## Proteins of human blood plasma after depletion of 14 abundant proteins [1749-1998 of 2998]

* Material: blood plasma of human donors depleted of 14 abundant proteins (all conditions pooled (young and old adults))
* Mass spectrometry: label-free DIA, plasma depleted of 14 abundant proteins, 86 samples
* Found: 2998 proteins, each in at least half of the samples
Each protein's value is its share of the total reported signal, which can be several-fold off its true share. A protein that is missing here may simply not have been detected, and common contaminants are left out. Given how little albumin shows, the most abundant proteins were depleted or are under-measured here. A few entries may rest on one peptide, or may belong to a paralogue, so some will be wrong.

* Cadherin-3 (CDH3) [0.8 ppm]
* Golgi integral membrane protein 4 (GOLIM4) [0.8 ppm]
* Inhibin beta A chain (INHBA) [0.8 ppm]
* Junctional adhesion molecule C (JAM3) [0.8 ppm, detected in 85 of 86]
* Chordin-like protein 1 (CHRDL1) [0.8 ppm]
* Peptidyl-prolyl cis-trans isomerase FKBP3 (FKBP3) [0.8 ppm]
* Arf-GAP with coiled-coil, ANK repeat and PH domain-containing protein 2 (ACAP2) [0.8 ppm, detected in 70 of 86]
* Focal adhesion kinase 1 (PTK2) [0.8 ppm, detected in 69 of 86]
* Exopolyphosphatase PRUNE1 (PRUNE1) [0.8 ppm]
* Protein FAM171A1 (FAM171A1) [0.8 ppm]
* RAS guanyl-releasing protein 2 (RASGRP2) [0.79 ppm]
* Galactose mutarotase (GALM) [0.79 ppm]
* EMILIN-1 (EMILIN1) [0.79 ppm]
* Myc target protein 1 (MYCT1) [0.79 ppm, detected in 77 of 86]
* Indian hedgehog protein (IHH) [0.79 ppm, detected in 73 of 86]
* Omega-amidase NIT2 (NIT2) [0.78 ppm, detected in 85 of 86]
* Leukocyte antigen CD37 (CD37) [0.78 ppm]
* Transmembrane protease serine 11D (TMPRSS11D) [0.78 ppm, detected in 84 of 86]
* Pro-interleukin-16 (IL16) [0.78 ppm, detected in 79 of 86]
* Heterogeneous nuclear ribonucleoprotein D0 (HNRNPD) [0.78 ppm]
* Phosphopantothenate--cysteine ligase (PPCS) [0.78 ppm]
* Zinc transporter ZIP10 (SLC39A10) [0.78 ppm]
* DCC-interacting protein 13-alpha (APPL1) [0.78 ppm]
* Thymidylate kinase (DTYMK) [0.78 ppm, detected in 85 of 86]
* DCC-interacting protein 13-beta (APPL2) [0.78 ppm]
* DCN1-like protein 1 (DCUN1D1) [0.78 ppm, detected in 84 of 86]
* Histone H1.5 (H1-5) [0.77 ppm, detected in 79 of 86]
* Abl interactor 1 (ABI1) [0.77 ppm]
* HEPACAM family member 2 (HEPACAM2) [0.77 ppm, detected in 85 of 86]
* Epsilon-sarcoglycan (SGCE) [0.77 ppm]
* Beta-1,3-N-acetylglucosaminyltransferase radical fringe (RFNG) [0.77 ppm]
* Serine/threonine-protein phosphatase CPPED1 (CPPED1) [0.77 ppm]
* AP-2 complex subunit beta (AP2B1) [0.77 ppm]
* Fibroblast growth factor receptor 2 (FGFR2) [0.77 ppm]
* AP-2 complex subunit mu (AP2M1) [0.76 ppm]
* Charged multivesicular body protein 1a (CHMP1A) [0.76 ppm, detected in 75 of 86]
* Integral membrane protein 2A (ITM2A) [0.76 ppm, detected in 81 of 86]
* COP9 signalosome complex subunit 3 (COPS3) [0.76 ppm]
* Leucine-rich repeat neuronal protein 4 (LRRN4) [0.76 ppm, detected in 82 of 86]
* Complement C1q and tumor necrosis factor-related protein 9B (C1QTNF9B) [0.76 ppm, detected in 85 of 86]
* Chymotrypsin-like elastase family member 3B (CELA3B) [0.76 ppm, detected in 79 of 86]
* Signaling lymphocytic activation molecule (SLAMF1) [0.76 ppm, detected in 85 of 86]
* Copine-3 (CPNE3) [0.76 ppm]
* Acetylcholinesterase (ACHE) [0.76 ppm]
* Density-regulated protein (DENR) [0.76 ppm, detected in 81 of 86]
* NHL repeat-containing protein 2 (NHLRC2) [0.75 ppm]
* Neurexin-1 (NRXN1) [0.75 ppm]
* Ras-related protein Rab-1A (RAB1A) [0.75 ppm, detected in 85 of 86]
* SLAM family member 7 (SLAMF7) [0.75 ppm, detected in 83 of 86]
* Hypoxanthine-guanine phosphoribosyltransferase (HPRT1) [0.75 ppm]
* Spectrin beta chain, non-erythrocytic 1 (SPTBN1) [0.75 ppm]
* Ras-related protein Rab-10 (RAB10) [0.75 ppm]
* Cell division control protein 42 homolog (CDC42) [0.75 ppm]
* High mobility group protein B2 (HMGB2) [0.75 ppm, detected in 78 of 86]
* Ephrin type-B receptor 6 (EPHB6) [0.75 ppm]
* COP9 signalosome complex subunit 5 (COPS5) [0.75 ppm]
* High mobility group protein B1 (HMGB1) [0.74 ppm, detected in 80 of 86]
* cAMP-dependent protein kinase type I-alpha regulatory subunit (PRKAR1A) [0.74 ppm]
* U6 snRNA-associated Sm-like protein LSm6 (LSM6) [0.74 ppm, detected in 69 of 86]
* Hepatocyte growth factor-regulated tyrosine kinase substrate (HGS) [0.74 ppm]
* Cadherin-15 (CDH15) [0.74 ppm]
* Activator of 90 kDa heat shock protein ATPase homolog 1 (AHSA1) [0.74 ppm]
* Eukaryotic translation initiation factor 4B (EIF4B) [0.74 ppm]
* SUMO-conjugating enzyme UBC9 (UBE2I) [0.74 ppm]
* Cathepsin W (CTSW) [0.74 ppm, detected in 82 of 86]
* Immunoglobulin superfamily member 8 (IGSF8) [0.74 ppm, detected in 85 of 86]
* Carbonic anhydrase 13 (CA13) [0.74 ppm, detected in 83 of 86]
* cGMP-inhibited 3',5'-cyclic phosphodiesterase 3A (PDE3A) [0.73 ppm, detected in 85 of 86]
* Carbohydrate sulfotransferase 14 (CHST14) [0.73 ppm]
* Interleukin-18 (IL18) [0.73 ppm, detected in 81 of 86]
* Interferon alpha/beta receptor 1 (IFNAR1) [0.73 ppm]
* Lambda-crystallin homolog (CRYL1) [0.73 ppm, detected in 82 of 86]
* Spermine synthase (SMS) [0.73 ppm]
* Rap1 GTPase-GDP dissociation stimulator 1 (RAP1GDS1) [0.72 ppm]
* Lymphocyte antigen 6 complex locus protein G6f (LY6G6F) [0.72 ppm]
* Transmembrane protein 248 (TMEM248) [0.72 ppm, detected in 64 of 86]
* Elongin-B (ELOB) [0.72 ppm]
* Eukaryotic peptide chain release factor subunit 1 (ETF1) [0.72 ppm]
* Calpastatin (CAST) [0.72 ppm]
* Glia maturation factor beta (GMFB) [0.71 ppm, detected in 79 of 86]
* T-complex protein 1 subunit zeta (CCT6A) [0.71 ppm]
* Trem-like transcript 1 protein (TREML1) [0.71 ppm]
* Immunoglobulin heavy variable 2-5 (IGHV2-5) [0.71 ppm, detected in 65 of 86]
* Phospholipase A1 member A (PLA1A) [0.71 ppm, detected in 85 of 86]
* Phospholipase A2 (PLA2G1B) [0.71 ppm]
* Guanine deaminase (GDA) [0.71 ppm]
* SLIT and NTRK-like protein 4 (SLITRK4) [0.71 ppm]
* V-set and transmembrane domain-containing protein 2A (VSTM2A) [0.71 ppm, detected in 62 of 86]
* Thrombospondin type-1 domain-containing protein 7A (THSD7A) [0.71 ppm]
* Ras-related protein Rab-5C (RAB5C) [0.71 ppm]
* Protein kinase C delta type (PRKCD) [0.71 ppm]
* Signal transducer and activator of transcription 3 (STAT3) [0.71 ppm]
* Guanine nucleotide-binding protein G(I)/G(S)/G(T) subunit beta-1 (GNB1) [0.7 ppm, detected in 80 of 86]
* Protein flightless-1 homolog (FLII) [0.7 ppm, detected in 85 of 86]
* Mucin-5B (MUC5B) [0.7 ppm, detected in 84 of 86]
* Melanotransferrin (MELTF) [0.7 ppm]
* Clathrin light chain A (CLTA) [0.7 ppm, detected in 71 of 86]
* Secreted frizzled-related protein 3 (FRZB) [0.7 ppm, detected in 84 of 86]
* Roundabout homolog 2 (ROBO2) [0.7 ppm]
* Carbonic anhydrase 4 (CA4) [0.69 ppm]
* Glycoprotein hormones alpha chain (CGA) [0.69 ppm, detected in 73 of 86]
* Inhibin beta B chain (INHBB) [0.69 ppm]
* Integrin beta-7 (ITGB7) [0.69 ppm]
* Alpha-1,3-mannosyl-glycoprotein 4-beta-N-acetylglucosaminyltransferase B (MGAT4B) [0.69 ppm]
* Eukaryotic translation initiation factor 4 gamma 3 (EIF4G3) [0.69 ppm]
* Leucine-rich repeat-containing protein 15 (LRRC15) [0.69 ppm]
* Guanine nucleotide-binding protein G(i) subunit alpha-2 (GNAI2) [0.69 ppm]
* 26S proteasome non-ATPase regulatory subunit 5 (PSMD5) [0.68 ppm]
* Ectonucleotide pyrophosphatase/phosphodiesterase family member 3 (ENPP3) [0.68 ppm]
* Isochorismatase domain-containing protein 1 (ISOC1) [0.68 ppm]
* Serine protease hepsin (HPN) [0.68 ppm, detected in 85 of 86]
* Thioredoxin domain-containing protein 15 (TXNDC15) [0.68 ppm]
* Ornithine transcarbamylase, mitochondrial (OTC) [0.68 ppm, detected in 85 of 86]
* EF-hand domain-containing protein D2 (EFHD2) [0.68 ppm]
* Peroxisomal acyl-coenzyme A oxidase 2 (ACOX2) [0.68 ppm, detected in 78 of 86]
* S-adenosylhomocysteine hydrolase-like protein 1 (AHCYL1) [0.67 ppm]
* Disintegrin and metalloproteinase domain-containing protein 9 (ADAM9) [0.67 ppm]
* Myeloid-derived growth factor (MYDGF) [0.67 ppm]
* Myosin-7 (MYH7) [0.67 ppm]
* Alpha-endosulfine (ENSA) [0.67 ppm, detected in 85 of 86]
* Guanine nucleotide-binding protein-like 1 (GNL1) [0.67 ppm, detected in 85 of 86]
* Furin (FURIN) [0.67 ppm]
* CD99 antigen (CD99) [0.67 ppm, detected in 84 of 86]
* Bone morphogenetic protein 10 (BMP10) [0.67 ppm]
* Immunoglobulin lambda variable 1-40 (IGLV1-40) [0.67 ppm]
* Monoglyceride lipase (MGLL) [0.67 ppm]
* Alanine--tRNA ligase, cytoplasmic (AARS1) [0.67 ppm]
* Collagen alpha-1(IV) chain (COL4A1) [0.67 ppm]
* Podocan (PODN) [0.67 ppm]
* Cell adhesion molecule 2 (CADM2) [0.66 ppm]
* Polypeptide N-acetylgalactosaminyltransferase 18 (GALNT18) [0.66 ppm]
* Kallikrein-10 (KLK10) [0.66 ppm, detected in 85 of 86]
* Tyrosine-protein phosphatase non-receptor type 11 (PTPN11) [0.66 ppm]
* Stabilin-2 (STAB2) [0.66 ppm]
* CD177 antigen (CD177) [0.66 ppm, detected in 85 of 86]
* Lysosomal acid phosphatase (ACP2) [0.66 ppm]
* Alpha-centractin (ACTR1A) [0.66 ppm, detected in 83 of 86]
* Histone H4 (H4C1) [0.66 ppm, detected in 85 of 86]
* Aspartyl aminopeptidase (DNPEP) [0.66 ppm]
* Amphoterin-induced protein 2 (AMIGO2) [0.65 ppm, detected in 85 of 86]
* Nucleolin (NCL) [0.65 ppm, detected in 71 of 86]
* Hematopoietic lineage cell-specific protein (HCLS1) [0.65 ppm]
* Ras-related protein Ral-B (RALB) [0.65 ppm]
* Gamma-adducin (ADD3) [0.65 ppm, detected in 83 of 86]
* HLA class II histocompatibility antigen, DP alpha 1 chain (HLA-DPA1) [0.65 ppm, detected in 82 of 86]
* Ectonucleoside triphosphate diphosphohydrolase 6 (ENTPD6) [0.65 ppm, detected in 85 of 86]
* 26S proteasome non-ATPase regulatory subunit 14 (PSMD14) [0.65 ppm]
* Arginase-1 (ARG1) [0.65 ppm]
* Kallikrein-11 (KLK11) [0.65 ppm, detected in 85 of 86]
* Heme-binding protein 2 (HEBP2) [0.65 ppm]
* Vesicle-trafficking protein SEC22b (SEC22B) [0.65 ppm, detected in 84 of 86]
* LRP chaperone MESD (MESD) [0.65 ppm]
* Protocadherin-7 (PCDH7) [0.64 ppm, detected in 85 of 86]
* Heterogeneous nuclear ribonucleoprotein L (HNRNPL) [0.64 ppm, detected in 80 of 86]
* Malignant T-cell-amplified sequence 1 (MCTS1) [0.64 ppm]
* Brevican core protein (BCAN) [0.64 ppm, detected in 65 of 86]
* Scavenger receptor class F member 1 (SCARF1) [0.64 ppm]
* Dedicator of cytokinesis protein 10 (DOCK10) [0.64 ppm]
* AP-3 complex subunit mu-1 (AP3M1) [0.64 ppm, detected in 75 of 86]
* Neutrophil collagenase (MMP8) [0.64 ppm, detected in 65 of 86]
* Multifunctional procollagen lysine hydroxylase and glycosyltransferase LH3 (PLOD3) [0.64 ppm]
* Thyroglobulin (TG) [0.64 ppm, detected in 85 of 86]
* EGF-containing fibulin-like extracellular matrix protein 2 (EFEMP2) [0.64 ppm, detected in 85 of 86]
* Adenylosuccinate synthetase isozyme 2 (ADSS2) [0.64 ppm, detected in 83 of 86]
* cGMP-dependent protein kinase 1 (PRKG1) [0.64 ppm]
* ADP-ribosylhydrolase ARH1 (ADPRH) [0.63 ppm, detected in 77 of 86]
* Butyrophilin subfamily 2 member A1 (BTN2A1/BTN2A2) [0.63 ppm]
* Ectonucleotide pyrophosphatase/phosphodiesterase family member 5 (ENPP5) [0.63 ppm, detected in 82 of 86]
* Asparagine--tRNA ligase, cytoplasmic (NARS1) [0.63 ppm]
* Docking protein 1 (DOK1) [0.63 ppm, detected in 85 of 86]
* Malate dehydrogenase, mitochondrial (MDH2) [0.63 ppm, detected in 85 of 86]
* Integrin alpha-4 (ITGA4) [0.63 ppm]
* Septin-5 (SEPTIN5) [0.63 ppm]
* A disintegrin and metalloproteinase with thrombospondin motifs 5 (ADAMTS5) [0.63 ppm, detected in 65 of 86]
* T-complex protein 1 subunit delta (CCT4) [0.63 ppm, detected in 81 of 86]
* Sushi domain-containing protein 1 (SUSD1) [0.63 ppm]
* Zinc finger protein 185 (ZNF185) [0.63 ppm, detected in 85 of 86]
* Ubiquitin-associated and SH3 domain-containing protein B (UBASH3B) [0.63 ppm]
* Beta-1,4-mannosyl-glycoprotein 4-beta-N-acetylglucosaminyltransferase (MGAT3) [0.63 ppm]
* Immunoglobulin lambda variable 4-69 (IGLV4-69) [0.63 ppm, detected in 53 of 86]
* Protein phosphatase 3 catalytic subunit alpha (PPP3CA) [0.63 ppm]
* Mannose-6-phosphate isomerase (MPI) [0.63 ppm, detected in 85 of 86]
* Melanoma-associated antigen D2 (MAGED2) [0.62 ppm, detected in 43 of 86]
* Desmoglein-3 (DSG3) [0.62 ppm, detected in 67 of 86]
* HLA class II histocompatibility antigen, DR alpha chain (HLA-DRA) [0.62 ppm]
* Glutathione S-transferase Mu 3 (GSTM3) [0.62 ppm, detected in 85 of 86]
* BRO1 domain-containing protein BROX (BROX) [0.62 ppm, detected in 81 of 86]
* 14 kDa phosphohistidine phosphatase (PHPT1) [0.62 ppm, detected in 83 of 86]
* Ester hydrolase C11orf54 (C11orf54) [0.62 ppm, detected in 83 of 86]
* Plexin-A2 (PLXNA2) [0.62 ppm]
* Mitochondrial peptide methionine sulfoxide reductase (MSRA) [0.62 ppm]
* Phosphatidylinositol transfer protein alpha isoform (PITPNA) [0.62 ppm, detected in 85 of 86]
* Neuroserpin (SERPINI1) [0.62 ppm]
* Ubiquitin-like protein NEDD8 (NEDD8) [0.62 ppm, detected in 80 of 86]
* Leukocyte surface antigen CD47 (CD47) [0.62 ppm, detected in 70 of 86]
* Bifunctional glutamate/proline--tRNA ligase (EPRS1) [0.62 ppm]
* Serine/threonine-protein kinase 26 (STK26) [0.62 ppm]
* Collagen alpha-1(XXI) chain (COL21A1) [0.61 ppm, detected in 85 of 86]
* Protein tyrosine phosphatase type IVA 2 (PTP4A2) [0.61 ppm]
* 4-aminobutyrate aminotransferase, mitochondrial (ABAT) [0.61 ppm, detected in 76 of 86]
* Leucine-rich repeat transmembrane protein FLRT3 (FLRT3) [0.61 ppm]
* Myosin-2 (MYH2) [0.61 ppm, detected in 68 of 86]
* Glypican-6 (GPC6) [0.61 ppm, detected in 84 of 86]
* Dual adapter for phosphotyrosine and 3-phosphotyrosine and 3-phosphoinositide (DAPP1) [0.61 ppm]
* Serine/threonine-protein kinase TAO3 (TAOK3) [0.61 ppm]
* Mucin-20 (MUC20) [0.61 ppm, detected in 65 of 86]
* Prefoldin subunit 2 (PFDN2) [0.61 ppm, detected in 71 of 86]
* Glycerol-3-phosphate dehydrogenase 1-like protein (GPD1L) [0.6 ppm, detected in 66 of 86]
* Tumor susceptibility gene 101 protein (TSG101) [0.6 ppm, detected in 85 of 86]
* Glutamine--tRNA ligase (QARS1) [0.6 ppm]
* Glioma pathogenesis-related protein 1 (GLIPR1) [0.6 ppm]
* Ankyrin-1 (ANK1) [0.6 ppm]
* Synaptosomal-associated protein 23 (SNAP23) [0.6 ppm, detected in 83 of 86]
* von Willebrand factor A domain-containing protein 1 (VWA1) [0.6 ppm]
* Immunoglobulin heavy variable 2-70D (IGHV2-70D) [0.6 ppm, detected in 79 of 86]
* Prefoldin subunit 3 (VBP1) [0.6 ppm, detected in 84 of 86]
* Tissue-type plasminogen activator (PLAT) [0.6 ppm]
* Immunoglobulin heavy variable 3-7 (IGHV3-7) [0.6 ppm, detected in 81 of 86]
* Polypeptide N-acetylgalactosaminyltransferase 12 (GALNT12) [0.6 ppm]
* Importin-5 (IPO5) [0.6 ppm]
* Protein TMED8 (TMED8) [0.6 ppm, detected in 83 of 86]
* Extended synaptotagmin-1 (ESYT1) [0.59 ppm]
* Transmembrane 9 superfamily member 3 (TM9SF3) [0.59 ppm, detected in 84 of 86]
* Cadherin-16 (CDH16) [0.59 ppm]
* 26S proteasome non-ATPase regulatory subunit 10 (PSMD10) [0.59 ppm, detected in 76 of 86]
* Quinone oxidoreductase PIG3 (TP53I3) [0.59 ppm]
* Protein arginine N-methyltransferase 5 (PRMT5) [0.59 ppm, detected in 85 of 86]
* NEDD8-activating enzyme E1 catalytic subunit (UBA3) [0.59 ppm]
* Muellerian-inhibiting factor (AMH) [0.59 ppm, detected in 64 of 86]
* Secernin-1 (SCRN1) [0.59 ppm]
* 26S proteasome non-ATPase regulatory subunit 8 (PSMD8) [0.59 ppm, detected in 69 of 86]
* Semaphorin-6D (SEMA6D) [0.58 ppm]
* Phosphatidylinositol transfer protein beta isoform (PITPNB) [0.58 ppm]
* Group XIIB secretory phospholipase A2-like protein (PLA2G12B) [0.58 ppm, detected in 74 of 86]
* Plasmalemma vesicle-associated protein (PLVAP) [0.58 ppm]
* Acetyl-coenzyme A synthetase, cytoplasmic (ACSS2) [0.58 ppm]
* [F-actin]-monooxygenase MICAL1 (MICAL1) [0.58 ppm, detected in 83 of 86]
* Ubiquitin carboxyl-terminal hydrolase MINDY-1 (MINDY1) [0.58 ppm, detected in 83 of 86]
* Heat shock protein 105 kDa (HSPH1) [0.57 ppm]
* SPARC-related modular calcium-binding protein 2 (SMOC2) [0.57 ppm, detected in 84 of 86]
* Glucosamine-6-phosphate deaminase 1 (GNPDA1) [0.57 ppm]
* DAZ-associated protein 1 (DAZAP1) [0.57 ppm, detected in 85 of 86]
* Deoxycytidylate deaminase (DCTD) [0.57 ppm]
* Guanine nucleotide-binding protein G(q) subunit alpha (GNAQ) [0.57 ppm, detected in 78 of 86]
* Hemojuvelin (HJV) [0.57 ppm]
* Cadherin-23 (CDH23) [0.57 ppm]
* Neutrophil cytosol factor 2 (NCF2) [0.57 ppm, detected in 48 of 86]
* Hippocalcin-like protein 1 (HPCAL1) [0.57 ppm]
* Aspartyl/asparaginyl beta-hydroxylase (ASPH) [0.57 ppm]
* DNA-(apurinic or apyrimidinic site) endonuclease 2 (APEX2) [0.57 ppm, detected in 56 of 86]